== Mus musculus Dedicator of cytokinesis protein 5 (Dock5) [B2RY04] ==

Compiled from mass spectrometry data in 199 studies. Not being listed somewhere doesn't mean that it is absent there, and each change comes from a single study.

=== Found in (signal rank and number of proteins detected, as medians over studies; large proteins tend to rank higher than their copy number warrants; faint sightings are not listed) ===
• glomeruli | rank 290 of 9700 (1 study)
• cortical astrocytes | rank 520 of 6500 (1 study)
• lung fibroblasts | rank 680 of 7100 (1 study)
• alveolar macrophages | rank 610 of 4000 (1 study)
• intestinal epithelial cells | rank 1000 of 7300 (1 study)
• N9 microglia | rank 1100 of 6300 (1 study)
• osteoclasts | rank 970 of 3400 (1 study)
• glomerulus | rank 1400 of 6100 (3 studies, 980 to 4200)
• podocytes | rank 1300 of 5500 (2 studies, 360 to 2200)
• lung neutrophils | rank 1200 of 4000 (2 studies, 750 to 1600)
• lens | rank 1200 of 3100 (2 studies, 1000 to 1400)
• MH22a cells | rank 1800 of 6300 (1 study)
• bone marrow neutrophils | rank 1500 of 4000 (3 studies, 690 to 1700)
• fibroblasts | rank 2100 of 7900 (1 study)
• MIN6 cells | rank 2100 of 8300 (1 study)
• Th2 cells | rank 2000 of 7200 (2 studies, 1600 to 2500)
• synovial fluid cells | rank 1400 of 3100 (1 study)
• NIH-3T3 cells | rank 2000 of 6800 (3 studies, 1300 to 4000)
• B16-F10 cells | rank 2100 of 7400 (1 study)
• γδT17 cells | rank 2000 of 6100 (1 study)
• colon epithelial cells | rank 2000 of 5800 (4 studies, 850 to 2900)
• forebrain | rank 2300 of 7600 (1 study)
• nucleus pulposus | rank 1800 of 4300 (1 study)
• tendon | rank 1300 of 2300 (1 study)
• kidney glomerulus | rank 2600 of 8800 (1 study)
• cortical GFP-negative cells | rank 1800 of 3900 (2 studies, 1500 to 2200)
• Hoxb8-derived neutrophils | rank 1900 of 3900 (1 study)
• Ba/F3 cells | rank 2100 of 4900 (1 study)
• spermatogonia | rank 2300 of 5900 (2 studies, 2100 to 2500)
• colon epithelium (Mus musculus with Citrobacter rodentium) | rank 2400 of 6300 (1 study)
• NSC-34 cells | rank 2400 of 6300 (1 study)
• C2C12 cells | rank 2400 of 6100 (2 studies, 2200 to 2600)
• blood basophils | rank 1900 of 3700 (1 study)
• bone marrow | rank 2700 of 7600 (2 studies, 2200 to 3300)
• ovary | rank 2400 of 5900 (1 study)
• lens fiber cells | rank 1600 of 2300 (1 study)
• calvarial osteoblasts | rank 2300 of 4800 (1 study)
• testis | rank 2900 of 7800 (4 studies, 2300 to 4900)
• embryonic fibroblasts | rank 2700 of 6600 (16 studies, middle half 2100 to 3200)
• natural killer cells | rank 2300 of 4600 (2 studies, 1700 to 2900)
• preosteoclasts | rank 2600 of 5600 (1 study)
• iKras PDAC cells | rank 2500 of 5100 (1 study)
• ML-1 cells | rank 2900 of 7000 (1 study)
• cancer-associated fibroblasts | rank 2600 of 5500 (1 study)
• MutuDC cells | rank 2900 of 6400 (1 study)
• blood myeloid cells | rank 2800 of 6000 (1 study)
• thalamus | rank 3400 of 8800 (1 study)
• glomerular endothelial cells | rank 2300 of 4000 (1 study)
• GT1-7 cells | rank 2300 of 3700 (1 study)
• spinal cord macrophages | rank 3500 of 8400 (1 study)
• tenocytes | rank 3000 of 6200 (1 study)
• corpus callosum | rank 2600 of 4500 (1 study)
• T-cell blasts | rank 2500 of 4100 (1 study)
• spleen | rank 3500 of 8100 (7 studies, 1200 to 4500)
• LLC cells | rank 2900 of 5500 (1 study)
• peritoneal macrophages | rank 3300 of 6800 (1 study)
• jejunum | rank 3500 of 7600 (2 studies, 2600 to 4300)
• embryonic stem cells | rank 3300 of 6800 (6 studies, 1700 to 4400)
• intestine | rank 3600 of 8000 (1 study)
• skin fibroblasts | rank 2900 of 5400 (1 study)
• distal colon | rank 3100 of 6000 (1 study)
• proximal colon | rank 3100 of 5900 (1 study)
• midbrain | rank 2900 of 5100 (1 study)
• Th17 cells | rank 3200 of 6000 (1 study)
• thymus | rank 3700 of 7900 (2 studies, 2900 to 4400)
• pelvis | rank 3200 of 6100 (1 study)
• forearm bone | rank 3300 of 6400 (1 study)
• ileum | rank 3200 of 6100 (1 study)
• pancreas | rank 3500 of 7000 (3 studies, 680 to 3900)
• spermatocytes | rank 3500 of 7000 (1 study)
• calvaria | rank 2800 of 4600 (1 study)
• lung | rank 3500 of 7000 (7 studies, 2100 to 4800)
• pericytes | rank 3000 of 5000 (1 study)
• intestinal crypts | rank 2700 of 4100 (1 study)
• mast cells | rank 3500 of 6600 (1 study)
• bone marrow inflammatory monocytes | rank 3600 of 6700 (1 study)
• mini-oocytes | rank 3400 of 6000 (1 study)
• hippocampus | rank 3700 of 7100 (4 studies, 1900 to 5100)
• colon | rank 4200 of 8800 (3 studies, 4200 to 4300)
• liver | rank 3800 of 7100 (14 studies, middle half 3400 to 4400)
• liver sinusoidal endothelial cells | rank 3700 of 6500 (1 study)
• CD8+ T cells | rank 3900 of 7200 (4 studies, 2400 to 5200)
• dorsal root ganglion | rank 4100 of 7900 (3 studies, 1400 to 4200)
• colon (Mus musculus with Citrobacter rodentium) | rank 3200 of 4700 (1 study)
• femur | rank 3700 of 6200 (1 study)
• liver-recruited macrophages | rank 3200 of 4600 (1 study)
• striatum | rank 4000 of 7200 (4 studies, 3200 to 5100)
• stomach | rank 4000 of 7100 (1 study)
• brain | rank 4100 of 7100 (8 studies, middle half 3900 to 4400)
• bone marrow-derived macrophages | rank 3900 of 6400 (4 studies, 2600 to 4200)
• RAW264.7 cells | rank 3400 of 4900 (1 study)
• embryo head | rank 4300 of 7400 (1 study)
• large intestine | rank 4200 of 7300 (1 study)
• splenic red pulp macrophages | rank 4000 of 6400 (1 study)
• kidney | rank 3800 of 5900 (11 studies, middle half 3000 to 4400)
• thoracic aorta | rank 4400 of 7900 (1 study)
• cerebral cortex | rank 4100 of 6800 (2 studies, 3800 to 4500)
• brain endothelial cells | rank 4300 of 7200 (1 study)
• small intestine | rank 3900 of 6000 (2 studies, 3400 to 4400)
• IMG microglial cells | rank 4500 of 7700 (2 studies, 4200 to 4800)
• Hepa 1-6 cells | rank 4600 of 7800 (1 study)
• CD4+ T cells | rank 4400 of 7100 (2 studies, 4300 to 4400)
• heart | rank 4000 of 5900 (1 study)
• T cells | rank 4500 of 7400 (1 study)
• cortex | rank 4300 of 6700 (1 study)
• cytotoxic T cells | rank 4300 of 6600 (1 study)
• hepatoma cells | rank 5100 of 8600 (1 study)
• kidney tubules | rank 4400 of 6600 (1 study)
• hypothalamus | rank 4800 of 7100 (2 studies, 4500 to 5000)
• somites | rank 5100 of 7800 (1 study)
• blood progenitor cells | rank 5300 of 8300 (1 study)
• subcutaneous adipose tissue | rank 5500 of 8700 (1 study)
• visceral adipose tissue | rank 5600 of 8700 (1 study)
• gonadal white adipocytes | rank 5300 of 7600 (1 study)
• BV-2 cells | rank 5600 of 8100 (1 study)

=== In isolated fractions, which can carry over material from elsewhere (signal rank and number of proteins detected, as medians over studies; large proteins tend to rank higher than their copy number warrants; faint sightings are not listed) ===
• splenic dendritic cells, plasma membrane | rank 130 of 1400 (1 study)
• embryonic fibroblasts, chromatin gradient fraction 2 | rank 310 of 1900 (1 study)
• brain, extracellular vesicles | rank 800 of 3700 (1 study)
• C2C12 cells, cytoplasm | rank 2100 of 6900 (1 study)
• bone marrow, cytoplasm | rank 2100 of 7300 (1 study)

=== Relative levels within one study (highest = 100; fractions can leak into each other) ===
• podocytes 100, glomerular endothelial cells 5, mesangial cells 1
• fractions of 4T1 cells: blebbisomes 100, large extracellular vesicles 98, small extracellular vesicles 80, 2800 g pellet 54, down to motile vesicles 39

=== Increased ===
• B cells purified from lymph nodes of adult C57BL/6 mice | anti-CD40 (40 h) vs naive | 6.9x (n=3)
• B cells purified from lymph nodes of adult C57BL/6 mice | anti-CD40 + IL-4 (40 h) vs naive | 4.6x (n=3)
• B cells purified from lymph nodes of adult C57BL/6 mice | anti-IgM (40 h) vs naive | 2.3x (n=3)
• B cells purified from lymph nodes of adult C57BL/6 mice | anti-IgM + anti-CD40 + IL-4 (40 h) vs naive | 2.1x (n=3)
• B cells purified from lymph nodes of adult C57BL/6 mice | anti-IgM + IL-4 (40 h) vs naive | 3.2x (n=3)
• primary CD4+ T cells from mice transduced with an empty vector | CD3/CD28 activation for 48 h vs non-stimulated, empty vector | 1.7x (n=4)
• mouse EPP2 pancreatic cancer cells with doxycycline-induced Cas9 | 50 nM rapamycin (40 h) vs DMSO in Elp3 knockout cells | 1.6x (n=5)
• neutrophils differentiated from mouse Hoxb8 cells for 4 days vs mouse Hoxb8 cell-derived progenitors, before differentiation | day 4 neutrophils vs day 0 progenitors, control cells | 19x (n=3)
• mini-gut organoids grown from mouse Lgr5+ intestinal stem cells in Matrigel | differentiated enterocyte-like state (Wnt inhibition with IWP-2) vs crypt-like state (Wnt stimulation with CHIR99021) | 2.2x (n=3)
• mini-gut organoids grown in Matrigel from mouse Lgr5+ intestinal stem cells | differentiated (Wnt inhibition, IWP-2) vs crypt-like (Wnt stimulation, CHIR99021) | 2.2x (n=3)
• kidney of C57BL/6J mice | 4 weeks vs 1 week of age | 2.3x (n=10)
• cytoplasmic fraction of livers from 3-month-old C57BL/6 mice | hepatocyte-specific Atg7 knockout vs control | 1.9x
• mouse MIN6 pancreatic beta-cells | Tmed6 knockdown vs control | 1.6x (n=4)
• oocyte-like cells (mini-oocytes) induced in culture from mouse embryonic stem cells vs fully grown oocytes collected from ovaries of mice | 8F mini-oocytes (day 21) vs in vivo fully grown oocytes | 5x (n=3)
• right ventricle of mice | Pkp2 conditional knockout vs control | 1.3x (n=5)
• spleen of C57BL/6J mice | 4 weeks vs 1 week of age | 2.2x (n=10)
• murine T cells | hypoxia vs normoxia, wild type | 1.6x (n=4)

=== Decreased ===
• flow-sorted bone marrow neutrophils of adult mice | Candida albicans infection (5 days) vs PBS injection | 1.6x (n=3)
• mouse embryonic fibroblasts and early iPSC colonies during reprogramming with Yamanaka factors | CYLD-deficient vs wild-type, day 4 of reprogramming | 1.6x (n=3)
• mouse embryonic stem cells (E14TG2a) differentiated towards epiblast-like cells | 72 h of epiblast-like cell induction vs untreated | 1.8x (n=4)
• mouse E14Tg2a embryonic stem cells | serum/LIF steady state vs 2iL ground state | 2x (n=3)
• mouse E14Tg2a embryonic stem cells | epiblast-like stem cells (72 h) vs 2iL ground state | 1.6x (n=3)
• mouse E14Tg2a embryonic stem cells | 2iL to serum/LIF for 7 days vs 2iL | 1.8x (n=3)
• mouse embryonic stem cell-derived gastruloids | 96 h vs 0 h | 2x (n=3)
• mouse embryonic stem cell-derived gastruloids | 120 h vs 0 h | 1.7x (n=3)
• sorted male germ cells from mouse testis | early pachytene vs zygotene spermatocytes | 2.5x (n=3)

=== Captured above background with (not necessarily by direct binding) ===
• streptavidin pull-downs from L3-L5 dorsal root ganglia of adult mice fed biotin water | Advillin-Cre TurboID vs Cre-negative control, both given biotin water | 16x (n=8)

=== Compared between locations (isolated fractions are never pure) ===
• extracellular vesicles from mouse 4T1 breast cancer cells | MoVes vs small EVs | 1.8x lower (n=3)
• extracellular vesicles from mouse 4T1 breast cancer cells | MoVes vs large EVs | 2.9x lower (n=3)
• Mus musculus | GFP-positive interneurons vs GFP-negative cells, both sham | 1.9x lower (n=6)
• Mus musculus | kidney vs brain | 1.4x higher (n=2)
• Mus musculus | mesangial cells vs endothelial cells | 3.9x lower (n=5)
• mouse neural stem cells | nucleus vs whole cell input | 4.8x lower (n=4)
• mouse neural stem cells | nucleus vs cytosol | 4.5x lower (n=4)
• Mus musculus | pDC vs cDC1 | 15x lower (n=4)
• Mus musculus | pDC vs cDC2 | 7.8x lower (n=4)
• Mus musculus | podocytes vs endothelial cells | 13x higher (n=5)

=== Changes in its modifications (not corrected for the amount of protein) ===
• S1741 phosphorylation (B2RY04): mouse Ba/F3 pro-B cells expressing JAK2 | JAK2 V617F vs wild-type JAK2, both untreated | 2.2x lower (n=4)
• S1755 phosphorylation (B2RY04): mouse Ba/F3 pro-B cells expressing JAK2 | ruxolitinib and EPO vs EPO alone, wild-type JAK2 | 4.9x lower (n=4)
• S1765 phosphorylation (B2RY04): mouse Ba/F3 pro-B cells expressing JAK2 | JAK2 V617F vs wild-type JAK2, both untreated | 2.1x lower (n=4)
• S1765 phosphorylation (B2RY04): ULK1/ULK2 double knockout mouse embryonic fibroblasts | HBSS starvation (1 h) vs fed DMEM, in ULK1-re-expressing cells | 1.5x lower (n=5)
• S1765 phosphorylation (B2RY04): mouse embryonic stem cells (E14TG2a) differentiated towards epiblast-like cells | 1 h of epiblast-like cell induction vs untreated | 3.1x higher (n=4)
• S1765 phosphorylation (B2RY04): liver of mice | long-acting glucagon analogue vs vehicle, chow diet | 2x lower (n=4)
• S1765 phosphorylation (B2RY04): mouse NIH3T3 cell clones stably expressing human Erk1 | day 3 vs day 1 after plating, Erk1 R84H | 2.9x lower (n=3)
• S1765 phosphorylation (B2RY04): mouse NIH3T3 cell clones stably expressing human Erk1 | BVD-523 vs no inhibitor, Erk1 R84S, day 3 | 2.5x lower (n=3)
• S1765 phosphorylation (B2RY04): mouse NMuMG mammary epithelial cells stably expressing the indicated construct | Fgfr2 lacking exon 18 overexpression vs GFP | 2.2x lower (n=4)
• S1765 phosphorylation (B2RY04): mouse NMuMG mammary epithelial cells stably expressing the indicated construct | Fgfr2 lacking exon 18 vs full-length Fgfr2 | 1.7x lower (n=4)
• S1765 phosphorylation (B2RY04): mouse NMuMG mammary epithelial cells stably expressing the indicated construct | Fgfr2 lacking exon 18 fused to Bicc1 vs full-length Fgfr2 fused to Bicc1 | 2.4x lower (n=3)
• S1788 phosphorylation (B2RY04): mouse Ba/F3 pro-B cells expressing JAK2 | ruxolitinib and EPO vs EPO alone, wild-type JAK2 | 1.8x lower (n=4)
• S1788 phosphorylation (B2RY04): ULK1/ULK2 double knockout mouse embryonic fibroblasts | HBSS starvation (1 h) vs fed DMEM, in ULK1-re-expressing cells | 1.9x lower (n=5)
• S1788 phosphorylation (B2RY04): mouse embryonic stem cells (E14TG2a) differentiated towards epiblast-like cells | 5 min of epiblast-like cell induction vs untreated | 7.7x higher (n=4)
• S1788 phosphorylation (B2RY04): mouse embryonic stem cells (E14TG2a) differentiated towards epiblast-like cells | 30 min of epiblast-like cell induction vs untreated | 4.7x higher (n=4)
• S1788 phosphorylation (B2RY04): mouse embryonic stem cells (E14TG2a) differentiated towards epiblast-like cells | 1 h of epiblast-like cell induction vs untreated | 3.1x higher (n=4)
• S1788 phosphorylation (B2RY04): mouse embryonic stem cells (E14TG2a) differentiated towards epiblast-like cells | 72 h of epiblast-like cell induction vs untreated | 5.1x lower (n=4)
• S1788 phosphorylation (B2RY04): quiescent primary lung fibroblasts from mice, grown to confluence in culture | 32 °C vs 37 °C, both in 350 mOsm/l medium | 1.3x higher (n=2)
• S1801 phosphorylation (B2RY04): mouse Ba/F3 pro-B cells expressing JAK2 | ruxolitinib and EPO vs EPO alone, wild-type JAK2 | 2.3x higher (n=4)
• S1801 phosphorylation (B2RY04): mouse NMuMG mammary epithelial cells stably expressing the indicated construct | Fgfr2 lacking exon 18 overexpression vs GFP | quantified only in GFP control (n=4)
• S1828 phosphorylation (B2RY04): ULK1/ULK2 double knockout mouse embryonic fibroblasts | HBSS starvation (1 h) vs fed DMEM, in ULK1-re-expressing cells | 1.5x lower (n=5)
• S1832 phosphorylation (B2RY04): 3T3-L1 adipocytes differentiated in culture from fibroblasts | insulin stimulation vs no insulin, both untreated | 2.9x higher (n=4)
• S1832 phosphorylation (B2RY04): mouse 3T3-L1 adipocytes differentiated in culture | insulin (100 nM, 10 min) vs no insulin, in control cells | 3.1x higher (n=6)
• S1832 phosphorylation (B2RY04): mouse 3T3-L1 adipocytes differentiated in culture | insulin (100 nM, 10 min) vs no insulin, in dexamethasone-treated cells | 1.7x higher (n=4)
• S1832 phosphorylation (B2RY04): mouse 3T3-L1 adipocytes differentiated in culture | insulin (100 nM, 10 min) vs no insulin, in TNF-treated cells | 3.1x higher (n=4)
• S1832 phosphorylation (B2RY04): mouse 3T3-L1 adipocytes differentiated in culture | insulin (100 nM, 10 min) vs no insulin, in MPQ-treated cells | 3.1x higher (n=4); this study has 4 more such comparisons
• S1832 phosphorylation (B2RY04): mouse Ba/F3 pro-B cells expressing JAK2 | JAK2 V617F vs wild-type JAK2, both untreated | 2.8x lower (n=4)
• S1832 phosphorylation (B2RY04): mouse Ba/F3 pro-B cells expressing JAK2 | EPO vs untreated, wild-type JAK2 | 2.1x lower (n=4)
• S1832 phosphorylation (B2RY04): mouse Ba/F3 pro-B cells expressing JAK2 | ruxolitinib and EPO vs EPO alone, wild-type JAK2 | 2.1x higher (n=4)
• S1832 phosphorylation (B2RY04): ULK1/ULK2 double knockout mouse embryonic fibroblasts | HBSS starvation (1 h) vs fed DMEM, in ULK1-re-expressing cells | 1.7x lower (n=5)
• S1832 phosphorylation (B2RY04): mouse embryonic stem cells (E14TG2a) differentiated towards epiblast-like cells | 30 min of epiblast-like cell induction vs untreated | 4.7x higher (n=4)
• S1832 phosphorylation (B2RY04): mouse embryonic stem cells (E14TG2a) differentiated towards epiblast-like cells | 1 h of epiblast-like cell induction vs untreated | 4.9x higher (n=4)
• S1832 phosphorylation (B2RY04): mouse embryonic stem cells (E14TG2a) differentiated towards epiblast-like cells | 24 h of epiblast-like cell induction vs untreated | 4.5x higher (n=4)
• S1832 phosphorylation (B2RY04): mouse embryonic stem cells (E14TG2a) differentiated towards epiblast-like cells | 72 h of epiblast-like cell induction vs untreated | 2x higher (n=4)
• S1832 phosphorylation (B2RY04): quiescent primary lung fibroblasts from mice, grown to confluence in culture | 32 °C vs 37 °C, both in 350 mOsm/l medium | 1.4x higher (n=2)
• T1793 phosphorylation (B2RY04): mouse Ba/F3 pro-B cells expressing JAK2 | EPO vs untreated, wild-type JAK2 | 1.6x higher (n=4)
• T1793 phosphorylation (B2RY04): mouse Ba/F3 pro-B cells expressing JAK2 | ruxolitinib and EPO vs EPO alone, wild-type JAK2 | 2.3x lower (n=4)
• T1793 phosphorylation (B2RY04): mouse embryonic stem cells (E14TG2a) differentiated towards epiblast-like cells | 5 min of epiblast-like cell induction vs untreated | 6.3x higher (n=4)
• T1793 phosphorylation (B2RY04): mouse embryonic stem cells (E14TG2a) differentiated towards epiblast-like cells | 30 min of epiblast-like cell induction vs untreated | 4.1x higher (n=4)
• T1793 phosphorylation (B2RY04): mouse embryonic stem cells (E14TG2a) differentiated towards epiblast-like cells | 72 h of epiblast-like cell induction vs untreated | 6x lower (n=4)